Arabidopsis thaliana At1g29040 (50S ribosomal protein L34) [AT1G29040]

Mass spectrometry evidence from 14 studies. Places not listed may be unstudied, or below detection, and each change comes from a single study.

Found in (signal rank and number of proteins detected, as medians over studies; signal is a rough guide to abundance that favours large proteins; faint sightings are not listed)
  seed — no. 970 of 7800 (1 study)
  leaf — no. 2100 of 3700 (1 study)
  seedling — no. 2500 of 5000 (5 studies, 1500 to 4300)
  whole plant — no. 2600 of 4900 (3 studies, 1500 to 4200)
  root — no. 3100 of 6600 (3 studies, 1700 to 4900)
  shoot — no. 4000 of 6000 (3 studies, 1500 to 4000)

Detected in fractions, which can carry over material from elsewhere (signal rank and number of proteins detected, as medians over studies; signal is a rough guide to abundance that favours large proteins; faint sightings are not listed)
  seed, polysomes — no. 1300 of 6400 (1 study)

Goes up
  whole Arabidopsis thaliana plants | var1-1 mutant vs wild type, under cold stress at 12 °C | 1.6-fold (n=3)
  Arabidopsis thaliana Col-0 plants | carbon starvation vs control with carbon | 2.2-fold (n=4)
  Arabidopsis thaliana Col-0 plants | nitrogen starvation vs control with nitrogen | 1.6-fold (n=4)
  Arabidopsis thaliana plants | carbon starvation vs control with carbon, in atg7 knockout | 1.5-fold (n=4)
  Arabidopsis thaliana plants | carbon starvation vs control with carbon, in atg8 nine-gene mutant | 1.7-fold (n=4)
  Arabidopsis thaliana plants | nitrogen starvation vs control with nitrogen, in atg8 nine-gene mutant | 1.6-fold (n=4)